# 12 kDa heat shock protein (HSP12) in Saccharomyces cerevisiae [P22943]

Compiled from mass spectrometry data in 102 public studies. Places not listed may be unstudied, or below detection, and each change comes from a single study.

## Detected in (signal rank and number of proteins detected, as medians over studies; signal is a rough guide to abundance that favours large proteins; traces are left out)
colonies; no. 3 of 2500 (1 study)
meiotic cells; no. 34 of 2600 (1 study)
yeast bread (Triticum aestivum with Saccharomyces cerevisiae); no. 46 of 1400 (1 study)
cultured cells; no. 240 of 2900 (84 studies, middle half 66 to 610)

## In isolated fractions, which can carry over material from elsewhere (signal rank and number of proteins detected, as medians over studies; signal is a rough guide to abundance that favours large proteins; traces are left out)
cultured cells, vacuoles; no. 270 of 2000 (1 study)
cultured cells, insoluble fraction; no. 720 of 3200 (1 study)

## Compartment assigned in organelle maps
cytosol; yeast cells

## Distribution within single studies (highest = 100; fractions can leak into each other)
fractions of cultured cells: whole 100, crude membranes 9, carbonate-washed membranes 8, ER membranes, Rtn1 immunoisolation 7
fractions of cultured cells: 30 kDa filter retentate 100, 50 kDa filter retentate 54, 100 kDa filter retentate 38

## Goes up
tunicamycin (4 h) vs untreated — wild-type Saccharomyces cerevisiae cells grown in SCD medium — 64x (n=4)
tunicamycin (2 h) vs untreated — wild-type Saccharomyces cerevisiae cells grown in SCD medium — 3x (n=4)
rpn4 deletion vs wild type, both untreated — wild-type Saccharomyces cerevisiae cells grown in SCD medium — 13x (n=4)
tunicamycin (4 h) vs untreated, in rpn4 deletion cells — wild-type Saccharomyces cerevisiae cells grown in SCD medium — 4.9x (n=4)
42 °C for 30 min vs 25 °C — insoluble pellet fraction of Saccharomyces cerevisiae cultures — 17x (n=3)
NatA knockout vs wild type, both grown on glycerol — BY4741 yeast cells — 2.4x (n=3)
ups1Δ vs wild type — Saccharomyces cerevisiae cells grown in synthetic complete glucose medium — 2.3x (n=4)
42 °C for 60 min vs 25 °C, wild type — Saccharomyces cerevisiae cells — 66x (n=3)
37 °C for 60 min vs 25 °C, wild type — Saccharomyces cerevisiae cells — 46x (n=2)
41°C for 4 h vs 25°C, in wild-type — Saccharomyces cerevisiae BY4741 cells grown in YPD — 3.3x (n=3)
2 h glycerol at 37°C vs glucose, wild type — Saccharomyces cerevisiae BY4741 cells — 9.3x (n=4)
desiccated and rehydrated soluble fraction vs total lysate — clarified lysate of Saccharomyces cerevisiae BY4742 cells from log-phase culture — 2.8x (n=3)
2 ug/ml tunicamycin (3 h) vs untreated — whole-cell homogenate of Saccharomyces cerevisiae (strain SSY122) cells grown in SCD medium — 4.8x (n=3)
ethanol vs glucose as carbon source, wild type — Saccharomyces cerevisiae cells — 13x (n=4)
oleate vs glucose as carbon source — whole cells of Saccharomyces cerevisiae strain BY4741 — 2.4x (n=4)
prior heat shock vs no heat shock, 1 h glucose starvation — haploid Saccharomyces cerevisiae cells grown in SCD medium — 15x (n=4)
prior heat shock vs no heat shock, 20 h glucose starvation — haploid Saccharomyces cerevisiae cells grown in SCD medium — 4.2x (n=4)
prior heat shock vs no heat shock, 1 h glucose starvation with antimycin A — haploid Saccharomyces cerevisiae cells grown in SCD medium — 8.9x (n=4)
prior heat shock vs no heat shock, 20 h glucose starvation with antimycin A — haploid Saccharomyces cerevisiae cells grown in SCD medium — 6.7x (n=4)
37 °C vs 23 °C in wild type — mitochondria isolated from Saccharomyces cerevisiae YPH499 cells — 2.6x (n=4)

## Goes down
whi2 deletion vs wild type — Saccharomyces cerevisiae P1 strain colonies grown 4 days on GMA medium — 1.6x (n=3)
psr1 psr2 double deletion vs wild type — Saccharomyces cerevisiae P1 strain colonies grown 4 days on GMA medium — 1.9x (n=3)
two-compartment scale-down system with glucose gradients vs single well-mixed chemostat — glucose-limited chemostat cultures of Saccharomyces cerevisiae CEN.PK113-7D — 2.4x (n=18)
Hsf1 depletion with Msn2/Msn4 deletion vs wild type, at 37 °C for 60 min — Saccharomyces cerevisiae cells — 100x (n=2)
Hsf1 depletion with Msn2/Msn4 deletion vs wild type, at 42 °C for 60 min — Saccharomyces cerevisiae cells — 200x (n=3)
Hsf1 depletion with Msn2/Msn4 deletion vs control strain, at 25 °C — Saccharomyces cerevisiae anchor-away strain cells — 91x (n=3)
Hsf1 depletion with Msn2/Msn4 deletion vs control strain, at 37 °C for 30 min — Saccharomyces cerevisiae anchor-away strain cells — quantified only in Control 37C (n=3)
Hsf1 depletion with Msn2/Msn4 deletion vs control strain, at 42 °C for 30 min — Saccharomyces cerevisiae anchor-away strain cells — quantified only in Control 42C (n=3)
2 h recovery vs YPE growth, wild type — Saccharomyces cerevisiae cells — 2.3x (n=3)
PMR1 deletion vs wild type — Saccharomyces cerevisiae cells grown on synthetic minimal glucose medium for 24 h — 3x (n=3)
pho81 deletion vs wild type, both under phosphate starvation — Saccharomyces cerevisiae W303-derived yeast cells — 2.1x (n=3)
atg13 pho81 double deletion vs wild type, both under phosphate starvation — Saccharomyces cerevisiae W303-derived yeast cells — 2x (n=3)
atg13 deletion vs wild type, both under nitrogen starvation — Saccharomyces cerevisiae W303-derived yeast cells — 3.2x (n=3)
atg13 pho81 double deletion vs wild type, both under nitrogen starvation — Saccharomyces cerevisiae W303-derived yeast cells — 3.4x (n=3)
antimycin A vs no antimycin A, 20 h glucose starvation — haploid Saccharomyces cerevisiae cells grown in SCD medium — 4.3x (n=4)

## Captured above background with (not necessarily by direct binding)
Hsp78-GFP pull-down vs control pull-down, both in rho0 cells — anti-GFP pull-downs from Saccharomyces cerevisiae rho0 cells lacking mitochondrial DNA grown in galactose medium — 2.3x (n=4)
ALFA-tagged Lcb1 lacking transmembrane helix 1 pull-down vs untagged control pull-down — anti-ALFA pull-downs from Saccharomyces cerevisiae cells — 7.2x (n=3)
DestniID-Odc1 proximity labeling vs empty-vector control — streptavidin pull-downs of desthiobiotin-labeled proteins from Saccharomyces cerevisiae cells — quantified only in DestniID-Odc1 (n=3)

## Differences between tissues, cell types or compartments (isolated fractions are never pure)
Elo3-isolated ER membranes vs whole cell lysate — Saccharomyces cerevisiae cells expressing Elo3 bait grown in SCD complete medium — 11x lower (n=3)
Rtn1-isolated ER membranes vs whole cell lysate — Saccharomyces cerevisiae cells expressing Rtn1 bait grown in SCD complete medium — 9.2x lower (n=3)

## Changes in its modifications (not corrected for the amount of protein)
S14 phosphorylation (P22943): 8 days of starvation vs exponential growth, both untreated — Saccharomyces cerevisiae cells grown in SD medium — quantified only in day 8 untreated (n=3)
S21 phosphorylation (P22943): rim15 deletion vs wild type, both treated with rapamycin for 1 h — Saccharomyces cerevisiae cells grown in synthetic dextrose complete medium — 3.2x lower (n=3)
S21 phosphorylation (P22943): 8 days of starvation vs exponential growth, both untreated — Saccharomyces cerevisiae cells grown in SD medium — 3x higher (n=3)
S21 phosphorylation (P22943): heat shock vs exponential growth, both untreated — Saccharomyces cerevisiae cells grown in SD medium — 2.3x higher (n=3)
S21 phosphorylation (P22943): nitrogen starvation vs exponential growth, wild type — Saccharomyces cerevisiae wild-type cells grown in synthetic dextrose complete medium — 1.6x higher (n=6)
S24 phosphorylation (P22943): nocodazole mitotic arrest (90 min) vs early S-phase (30 min) after release from G1 — W303 Saccharomyces cerevisiae cells synchronized in G1 with alpha factor and released — 1.8x higher (n=3)
S24 phosphorylation (P22943): 8 days of starvation vs exponential growth, both untreated — Saccharomyces cerevisiae cells grown in SD medium — 3.7x higher (n=3)
S24 phosphorylation (P22943): heat shock vs exponential growth, both untreated — Saccharomyces cerevisiae cells grown in SD medium — 2.5x higher (n=3)
S24 phosphorylation (P22943): starvation vs exponential growth — Saccharomyces cerevisiae BY4741 cells — 16x higher (n=2)
S59 phosphorylation (P22943): rim15 deletion vs wild type, both treated with rapamycin for 1 h — Saccharomyces cerevisiae cells grown in synthetic dextrose complete medium — 3x lower (n=3)
S59 phosphorylation (P22943): nocodazole mitotic arrest (90 min) vs early S-phase (30 min) after release from G1 — W303 Saccharomyces cerevisiae cells synchronized in G1 with alpha factor and released — 1.5x higher (n=3)
S59 phosphorylation (P22943): 8 days of starvation vs exponential growth, both untreated — Saccharomyces cerevisiae cells grown in SD medium — 11x higher (n=3)
S59 phosphorylation (P22943): nitrogen starvation vs exponential growth, wild type — Saccharomyces cerevisiae wild-type cells grown in synthetic dextrose complete medium — 1.9x higher (n=6)
S59 phosphorylation (P22943): starvation vs exponential growth — Saccharomyces cerevisiae BY4741 cells — 4.7x higher (n=2)
S73 phosphorylation (P22943): rim15 deletion vs wild type, both treated with rapamycin for 1 h — Saccharomyces cerevisiae cells grown in synthetic dextrose complete medium — 3.6x lower (n=3)
S73 phosphorylation (P22943): nocodazole mitotic arrest (90 min) vs early S-phase (30 min) after release from G1 — W303 Saccharomyces cerevisiae cells synchronized in G1 with alpha factor and released — 1.4x higher (n=3)
S73 phosphorylation (P22943): PKA inhibitor vs untreated, in exponential growth — Saccharomyces cerevisiae cells grown in SD medium — 4.8x higher (n=3)
S73 phosphorylation (P22943): 8 days of starvation vs exponential growth, both untreated — Saccharomyces cerevisiae cells grown in SD medium — 10x higher (n=3)
S73 phosphorylation (P22943): nitrogen starvation vs exponential growth, wild type — Saccharomyces cerevisiae wild-type cells grown in synthetic dextrose complete medium — 1.7x higher (n=6)
S73 phosphorylation (P22943): starvation vs exponential growth — Saccharomyces cerevisiae BY4741 cells — 20x higher (n=2)
S87 phosphorylation (P22943): PKA inhibitor vs untreated, in exponential growth — Saccharomyces cerevisiae cells grown in SD medium — 3x higher (n=3)
S87 phosphorylation (P22943): 8 days of starvation vs exponential growth, both untreated — Saccharomyces cerevisiae cells grown in SD medium — 15x higher (n=3)
S97 phosphorylation (P22943): rim15 deletion vs wild type, both treated with rapamycin for 1 h — Saccharomyces cerevisiae cells grown in synthetic dextrose complete medium — 4.4x lower (n=3)
S97 phosphorylation (P22943): 8 days of starvation vs exponential growth, both untreated — Saccharomyces cerevisiae cells grown in SD medium — 34x higher (n=3)
T34 phosphorylation (P22943): nitrogen starvation vs exponential growth, wild type — Saccharomyces cerevisiae wild-type cells grown in synthetic dextrose complete medium — 4.1x higher (n=6)